**SIGLEC1 Sialoadhesin in Sus scrofa**

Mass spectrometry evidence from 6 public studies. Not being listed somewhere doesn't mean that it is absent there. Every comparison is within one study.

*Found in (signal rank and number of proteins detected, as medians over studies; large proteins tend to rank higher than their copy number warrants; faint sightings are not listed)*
- lung lower lobe [rank 830 of 3200 (1 study)]
- lung upper lobe [rank 1100 of 2900 (1 study)]
- liver [rank 1300 of 3700 (2 studies, 960 to 1700)]
- lung [rank 1600 of 4600 (1 study)]
- lung [rank 2100 of 6100 (1 study)]
- endometrium [rank 2600 of 5100 (1 study)]